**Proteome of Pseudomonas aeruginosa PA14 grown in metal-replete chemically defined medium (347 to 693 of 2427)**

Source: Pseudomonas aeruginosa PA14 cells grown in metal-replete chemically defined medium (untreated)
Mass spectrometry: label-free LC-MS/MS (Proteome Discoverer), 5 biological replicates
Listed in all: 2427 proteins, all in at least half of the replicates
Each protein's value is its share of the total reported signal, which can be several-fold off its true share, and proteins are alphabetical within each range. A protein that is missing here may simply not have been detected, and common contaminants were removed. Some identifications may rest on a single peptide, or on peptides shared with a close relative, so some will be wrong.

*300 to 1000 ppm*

| gene or accession | description |
| --- | --- |
| accA | Acetyl-coenzyme A carboxylase carboxyl transferase subunit alpha |
| alaS | Alanine--tRNA ligase |
| atpB | ATP synthase subunit a |
| atpF | ATP synthase subunit b |
| cysD | Sulfate adenylyltransferase subunit 2 |
| cysS | Cysteine--tRNA ligase |
| der | GTPase Der |
| dxs | 1-deoxy-D-xylulose-5-phosphate synthase |
| eco | Ecotin |
| fabA | 3-hydroxydecanoyl-[acyl-carrier-protein] dehydratase |
| gatA | Glutamyl-tRNA(Gln) amidotransferase subunit A |
| gpmI | 2,3-bisphosphoglycerate-independent phosphoglycerate mutase |
| hemL | Glutamate-1-semialdehyde 2,1-aminomutase |
| hisS | Histidine--tRNA ligase |
| hldE | Bifunctional protein HldE |
| hmgA | Homogentisate 1,2-dioxygenase |
| hscA | Chaperone protein HscA homolog |
| infA | Translation initiation factor IF-1 |
| lolA | Outer-membrane lipoprotein carrier protein |
| lpxC | UDP-3-O-acyl-N-acetylglucosamine deacetylase |
| maeA | NAD-dependent malic enzyme |
| mscL | Large-conductance mechanosensitive channel |
| nqrA | Na(+)-translocating NADH-quinone reductase subunit A |
| PA14_00250 | quinone oxidoreductase |
| PA14_00820 | Glycine zipper domain-containing protein |
| PA14_03900 | aminotransferase |
| PA14_05360 | twitching motility protein PilJ |
| PA14_05540 | RND multidrug efflux transporter MexB |
| PA14_05590 | 5,10-methylenetetrahydrofolate reductase |
| PA14_05840 | glutaryl-CoA dehydrogenase |
| PA14_06990 | Putative exported protein |
| PA14_07650 | SpoVR family protein |
| PA14_09180 | excinuclease ABC subunit A |
| PA14_09450 | phenazine biosynthesis protein PhzD |
| PA14_09500 | outer membrane protein |
| PA14_09520 | RND efflux transporter |
| PA14_11810 | aldehyde dehydrogenase |
| PA14_12210 | hypothetical protein |
| PA14_12900 | DNA binding protein |
| PA14_13580 | ABC transporter ATP-binding protein |
| PA14_14390 | ABC-type transport protein, periplasmic c |
| PA14_14610 | preprotein translocase subunit YajC |
| PA14_14630 | preprotein translocase subunit SecD |
| PA14_16660 | metal-transporting P-type ATPase |
| PA14_17050 | methionine aminopeptidase |
| PA14_17400 | alcohol dehydrogenase |
| PA14_17480 | RNA polymerase sigma factor RpoS |
| PA14_17570 | Putative metallo-beta-lactamase superfamily protein |
| PA14_17580 | Xylulose 5-phosphate/Fructose 6-phosphate phosphoketolase N-terminal domain-containing protein |
| PA14_19120 | transcriptional regulator RhlR |
| PA14_19350 | Putative peptidase or cellulase |
| PA14_19360 | GNAT family acetyltransferase |
| PA14_21030 | ATP-dependent Clp protease proteolytic subunit |
| PA14_21370 | long-chain-fatty-acid--CoA ligase |
| PA14_21540 | 3-oxoacyl-ACP synthase |
| PA14_22450 | peptidyl-prolyl cis-trans isomerase A |
| PA14_22980 | sugar ABC transporter substrate-binding protein |
| PA14_23110 | hypothetical protein |
| PA14_23200 | short chain dehydrogenase |
| PA14_23380 | UDP-N-acetyl-D-mannosaminuronate dehydrogenase |
| PA14_23800 | aspartate-semialdehyde dehydrogenase |
| PA14_24740 | Uncharacterized protein |
| PA14_24980 | MOSC domain-containing protein |
| PA14_25690 | 3-oxoacyl-ACP synthase |
| PA14_29130 | Putative ATPase, AAA family |
| PA14_29970 | NADH dehydrogenase I subunit F |
| PA14_30280 | thioredoxin reductase 1 |
| PA14_30710 | osmoprotectant transporter activator protein |
| PA14_33040 | glycine cleavage system protein T2 |
| PA14_34970 | glucose dehydrogenase |
| PA14_35530 | 2-oxoisovalerate dehydrogenase subunit alpha |
| PA14_36200 | ABC transporter substrate-binding protein |
| PA14_38220 | Putative siderophore-interacting protein |
| PA14_39780 | hypothetical protein |
| PA14_41870 | transcriptional regulator CysB |
| PA14_43840 | Putative dienelactone hydrolase family protein |
| PA14_44360 | cytochrome c oxidase, cbb3-type subunit III |
| PA14_44470 | coproporphyrinogen III oxidase |
| PA14_45580 | chemotaxis-specific methylesterase |
| PA14_45590 | two-component sensor |
| PA14_49510 | immunity protein S3I structureal gene |
| PA14_49900 | Probable outer membrane protein |
| PA14_50220 | transcriptional regulator FleQ |
| PA14_51260 | Putative lipoprotein |
| PA14_51750 | TolQ protein |
| PA14_52180 | GTP pyrophosphokinase |
| PA14_52720 | bifunctional N-succinyldiaminopimelate-aminotransferase/acetylornithine transaminase |
| PA14_53500 | OmpA-like domain-containing protein |
| PA14_53970 | aconitate hydratase |
| PA14_54150 | sodium/proline symporter PutP |
| PA14_54180 | TonB-dependent receptor |
| PA14_54350 | signal peptidase I |
| PA14_54640 | Probable enoyl-CoA hydratase/isomerase |
| PA14_55980 | hypothetical protein |
| PA14_57210 | bifunctional ornithine acetyltransferase/N-acetylglutamate synthase |
| PA14_57275 | cell division protein FtsZ |
| PA14_57290 | cell division protein FtsA |
| PA14_57510 | secreted lipoprotein |
| PA14_57570 | cytochrome c reductase, iron-sulfur subun |
| PA14_57840 | hypothetical protein |
| PA14_57920 | hypothetical protein |
| PA14_58050 | PmbA protein |
| PA14_58070 | Putative tldD protein |
| PA14_60950 | hypothetical protein |
| PA14_61400 | malate:quinone oxidoreductase |
| PA14_61820 | GTP-dependent nucleic acid-binding protein EngD |
| PA14_62160 | acetolactate synthase 3 catalytic subunit |
| PA14_62330 | hemin degrading factor |
| PA14_62650 | DUF748 domain-containing protein |
| PA14_62860 | cell division protein FtsH |
| PA14_64520 | bacterioferritin |
| PA14_65000 | azurin |
| PA14_65605 | DNA topoisomerase IV subunit A |
| PA14_66170 | carbamoyl transferase |
| PA14_66580 | Putative Type II secretory pathway protein |
| PA14_66660 | type 4 fimbrial biogenesis protein PilM |
| PA14_67560 |  |
| PA14_67975 | Putative outer membrane biogenesis protein |
| PA14_68170 | dTDP-D-glucose 4,6-dehydratase |
| PA14_68190 | dTDP-4-dehydrorhamnose reductase |
| PA14_68210 | dTDP-4-dehydrorhamnose 3,5-epimerase |
| PA14_68900 | iron ABC transporter substrate-binding protein |
| PA14_69230 | polyphosphate kinase |
| PA14_69280 | UPF0178 protein PA14_69280 |
| PA14_69420 | enzyme of heme biosynthesis |
| PA14_71720 | pyruvate carboxylase subunit B |
| PA14_73330 | chromosome partitioning protein Spo0J |
| purC | Phosphoribosylaminoimidazole-succinocarboxamide synthase |
| purH | Bifunctional purine biosynthesis protein PurH |
| pyrH | Uridylate kinase |
| recA | Protein RecA |
| rhlB | ATP-dependent RNA helicase RhlB |
| ribH | 6,7-dimethyl-8-ribityllumazine synthase |
| rplI | Large ribosomal subunit protein bL9 |
| serC | Phosphoserine aminotransferase |

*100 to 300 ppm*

| id | name |
| --- | --- |
| adk | Adenylate kinase |
| argB | Acetylglutamate kinase |
| cas6f | CRISPR-associated endonuclease Cas6/Csy4 |
| cntO | Metal-pseudopaline receptor CntO |
| csy2 | CRISPR-associated protein Csy2 |
| dcd | dCTP deaminase |
| dnaA | Chromosomal replication initiator protein DnaA |
| dppA1 | Di/tripeptide-binding protein 1 |
| dppA5 | Probable di/tripeptide-binding protein 5 |
| era | GTPase Era |
| fabZ | 3-hydroxyacyl-[acyl-carrier-protein] dehydratase FabZ |
| folD | Bifunctional protein FolD |
| gatB | Aspartyl/glutamyl-tRNA(Asn/Gln) amidotransferase subunit B |
| glmM | Phosphoglucosamine mutase |
| glmU | Bifunctional protein GlmU |
| gltX | Glutamate--tRNA ligase |
| glyQ | Glycine--tRNA ligase alpha subunit |
| glyS | Glycine--tRNA ligase beta subunit |
| hfq | RNA-binding protein Hfq |
| hisA | 1-(5-phosphoribosyl)-5-[(5-phosphoribosylamino)methylideneamino] imidazole-4-carboxamide isomerase |
| hisG | ATP phosphoribosyltransferase |
| hisZ | ATP phosphoribosyltransferase regulatory subunit |
| hslV | ATP-dependent protease subunit HslV |
| ihfA | Integration host factor subunit alpha |
| ilvD | Dihydroxy-acid dehydratase |
| kdsA | 2-dehydro-3-deoxyphosphooctonate aldolase |
| lasB | Elastase |
| ligA | DNA ligase |
| lpxA | Acyl-[acyl-carrier-protein]--UDP-N-acetylglucosamine O-acyltransferase |
| murC | UDP-N-acetylmuramate--L-alanine ligase |
| napA | Periplasmic nitrate reductase |
| nqrF | Na(+)-translocating NADH-quinone reductase subunit F |
| nuoI | NADH-quinone oxidoreductase subunit I |
| obg | GTPase Obg |
| opgH | Glucans biosynthesis glucosyltransferase H |
| PA14_00210 | lysin domain-containing protein |
| PA14_00640 | potential phenazine-modifying enzyme |
| PA14_00790 | oligopeptidase A |
| PA14_01720 | alkyl hydroperoxide reductase |
| PA14_01760 | nonspecific ribonucleoside hydrolase |
| PA14_04090 | ABC transporter substrate-binding protein |
| PA14_04140 | D-2-hydroxyglutarate dehydrogenase |
| PA14_04410 | phosphoenolpyruvate-protein phosphotransferase PtsP |
| PA14_04810 | Aldehyde dehydrogenase |
| PA14_04890 | zinc protease |
| PA14_05060 | DUF4426 domain-containing protein |
| PA14_05310 | glutathione synthetase |
| PA14_05390 |  |
| PA14_05480 | Tryptophan 2-monooxygenase |
| PA14_05550 | major intrinsic multiple antibiotic resistance efflux outer membrane protein OprM precursor |
| PA14_05860 | Putative long-chain acyl-CoA thioester hydrolase family protein |
| PA14_06270 | hydrolase |
| PA14_07040 | hypothetical protein |
| PA14_07660 | UPF0229 protein PA14_07660 |
| PA14_07760 | peptidyl-prolyl cis-trans isomerase SurA |
| PA14_08370 | cAMP-regulatory protein |
| PA14_08560 | tyrosyl-tRNA synthetase |
| PA14_09380 | transporter |
| PA14_09440 | phenazine biosynthesis protein PhzE |
| PA14_09540 | hypothetical protein |
| PA14_09630 | acyl-CoA dehydrogenase |
| PA14_09700 | monooxygenase |
| PA14_09820 | acetolactate synthase |
| PA14_11130 | short chain dehydrogenase |
| PA14_12160 | murein transglycosylase |
| PA14_13170 | metal transporting P-type ATPase |
| PA14_14220 | nucleoid-associated protein NdpA |
| PA14_14230 | Putative periplasmic transport protein |
| PA14_14270 | isochorismatase family hydrolase |
| PA14_14680 | extragenic suppressor protein SuhB |
| PA14_14850 | type 4 fimbrial biogenesis protein PilF |
| PA14_14990 | oxidoreductase |
| PA14_15030 | 2-isopropylmalate synthase |
| PA14_15590 | DEAD/DEAH-box helicase domain-containing protein |
| PA14_15960 | signal recognition particle protein Ffh |
| PA14_16050 | thiol:disulfide interchange protein DsbC |
| PA14_16090 | threonine synthase |
| PA14_16260 | FMN oxidoreductase |
| PA14_16510 | peptide chain release factor 2 |
| PA14_16690 | phosphoenolpyruvate carboxylase |
| PA14_17170 | hypothetical protein |
| PA14_17260 | DNA polymerase III subunit alpha |
| PA14_19410 | Polyphosphate kinase-2-related domain-containing protein |
| PA14_22470 | LysR family transcriptional regulator |
| PA14_23440 | group 1 glycosyl transferase |
| PA14_23720 | translation initiation inhibitor |
| PA14_23930 | O-succinylhomoserine sulfhydrylase |
| PA14_23970 | general secretion pathway protein D |
| PA14_24880 | lipoprotein |
| PA14_25000 | lytic transglycosylase |
| PA14_25400 | phosphodiesterase |
| PA14_25670 | acyl carrier protein |
| PA14_25840 | electron transfer flavoprotein-ubiquinone oxidoreductase |
| PA14_25960 | cobalamin biosynthesis protein cobW |
| PA14_26190 | Alpha/beta hydrolase |
| PA14_28710 | phenylalanyl-tRNA synthetase subunit beta |
| PA14_29020 | chloroperoxidase |
| PA14_29230 | Putative hydrolase |
| PA14_29710 | PepSY domain-containing protein |
| PA14_29800 | chemotaxis transducer |
| PA14_31510 | short-chain dehydrogenase |
| PA14_31810 | thiol peroxidase |
| PA14_32280 | Immunity protein Imm33 domain-containing protein |
| PA14_32420 | oxidoreductase |
| PA14_33010 | serine hydroxymethyltransferase |
| PA14_34600 | glyceraldehyde-3-phosphate dehydrogenase |
| PA14_34810 | non-ribosomal peptide synthetase |
| PA14_34820 | regulatory protein |
| PA14_35520 | 2-oxoisovalerate dehydrogenase subunit beta |
| PA14_36630 | glycosyl hydrolase |
| PA14_36730 | trehalose synthase |
| PA14_36810 | hydroperoxidase II |
| PA14_37710 | elongation factor G |
| PA14_38080 | Putative cysteine proteases |
| PA14_38330 | glutathione reductase |
| PA14_38350 | UTP-glucose-1-phosphate uridylyltransferase |
| PA14_38440 | citronelloyl-CoA dehydrogenase, GnyD |
| PA14_38460 | acyl-CoA carboxyltransferase subunit beta |
| PA14_38480 | alpha subunit of geranoyl-CoA carboxylase, GnyA |
| PA14_38550 | maleylacetoacetate isomerase |
| PA14_38590 | 3-hydroxybutyrate dehydrogenase |
| PA14_38660 | CoA transferase, subunit A |
| PA14_40890 | short chain dehydrogenase |
| PA14_41920 | phospho-2-dehydro-3-deoxyheptonate aldolase |
| PA14_41950 | enoyl-CoA hydratase |
| PA14_42690 | spermidine synthase |
| PA14_42820 | isochorismatase family hydrolase |
| PA14_43030 | Type VI secretion system contractile sheath large subunit |
| PA14_44020 | succinate dehydrogenase iron-sulfur subunit |
| PA14_44060 | succinate dehydrogenase, cytochrome b556 subunit |
| PA14_44300 | aerotaxis receptor Aer |
| PA14_44400 | cytochrome c oxidase, cbb3-type subunit III |
| PA14_45110 | sulfate-binding protein of ABC transporter |
| PA14_45640 | flagellar synthesis regulator FleN |
| PA14_45950 | regulatory protein RsaL |
| PA14_46950 | ABC transporter ATP-binding protein |
| PA14_47790 | cob(I)yrinic acid a,c-diamide adenosyltransferase |
| PA14_48115 | alkaline protease secretion protein AprD |
| PA14_49030 | AAA domain-containing protein |
| PA14_49280 | transglycosylase |
| PA14_50270 | flagellar capping protein FliD |
| PA14_51380 | quinolone signal response protein |
| PA14_52230 | outer membrane receptor FepA |
| PA14_52580 | aspartate kinase |
| PA14_52670 | succinylglutamic semialdehyde dehydrogenase |
| PA14_52750 | arginine/ornithine transport protein AotP |
| PA14_53200 | DUF2059 domain-containing protein |
| PA14_53590 | Uncharacterized protein |
| PA14_53940 | 2-methylisocitrate lyase |
| PA14_54410 | negative regulator for alginate biosynthesis MucB |
| PA14_54660 | enoyl-CoA hydratase/isomerase |
| PA14_55080 | Exonuclease VII large subunit C-terminal domain-containing protein |
| PA14_56300 | fumarase |
| PA14_56510 | Lipid/polyisoprenoid-binding YceI-like domain-containing protein |
| PA14_56780 | superoxide dismutase |
| PA14_56990 | Chromosome partitioning protein ParB |
| PA14_57370 | UDP-N-acetylmuramoyl-L-alanyl-D-glutamate synthetase |
| PA14_57480 | lipoprotein |
| PA14_57560 | cytochrome b |
| PA14_57600 | oxidoreductase |
| PA14_57670 | tryptophanyl-tRNA synthetase |
| PA14_57780 | histidinol dehydrogenase |
| PA14_57930 | ABC transporter ATP-binding protein |
| PA14_58300 | two-component response regulator |
| PA14_58580 | PKHD-type hydroxylase PA14_58580 |
| PA14_60230 | competence protein ComL |
| PA14_60290 | type 4 fimbrial biogenesis protein PilW |
| PA14_60550 | ATP-dependent protease |
| PA14_61290 | lipoprotein |
| PA14_61600 | Renalase |
| PA14_61650 | Lipid A 3-O-deacylase |
| PA14_62000 | ferric iron-binding periplasmic protein HitA |
| PA14_62540 | two-component response regulator CbrB |
| PA14_62900 | transcription elongation factor GreA |
| PA14_62930 | carbamoyl phosphate synthase small subunit |
| PA14_64100 | acetyl-CoA carboxylase biotin carboxyl carrier protein subunit |
| PA14_64220 | phosphoribosylamine--glycine ligase |
| PA14_64490 | Rho termination factor-like N-terminal domain-containing protein |
| PA14_65660 | DNA topoisomerase IV subunit B |
| PA14_65750 | outer membrane efflux protein |
| PA14_66160 | glycosyl transferase family protein |
| PA14_66620 | type 4 fimbrial biogenesis outer membrane protein PilQ precursor |
| PA14_66820 | poly(3-hydroxyalkanoic acid) synthase 1 |
| PA14_67050 | ABC transporter substrate-binding protein |
| PA14_67540 | Methyltransferase domain-containing protein |
| PA14_68260 | c4-dicarboxylate-binding protein |
| PA14_68810 | Putative adenylate cyclase |
| PA14_69220 | exopolyphosphatase |
| PA14_69570 | magnesium/cobalt transport protein |
| PA14_69950 | Putative acetyl-CoA hydrolase/transferase |
| PA14_69990 | alanine racemase |
| PA14_70390 | catabolite repression control protein |
| PA14_70430 | hypothetical protein |
| PA14_70600 | HU family DNA-binding protein |
| PA14_71440 | low specificity l-threonine aldolase |
| PA14_71740 | pyruvate carboxylase subunit A |
| PA14_72360 | Inhibitor of vertebrate lysozyme |
| PA14_72380 | two-component response regulator AlgB |
| PA14_72930 | Tim44-like domain-containing protein |
| PA14_73170 | glucosamine--fructose-6-phosphate aminotransferase |
| prfC | Peptide chain release factor 3 |
| proA | Gamma-glutamyl phosphate reductase |
| proB | Glutamate 5-kinase |
| purT | Formate-dependent phosphoribosylglycinamide formyltransferase |
| pyrB | Aspartate carbamoyltransferase catalytic subunit |
| rdgC | Recombination-associated protein RdgC |
| rplL | Large ribosomal subunit protein bL12 |
| rpmC | Large ribosomal subunit protein uL29 |
| secB | Protein-export protein SecB |
| serS | Serine--tRNA ligase |
| ubiG | Ubiquinone biosynthesis O-methyltransferase |
| yidC | Membrane protein insertase YidC |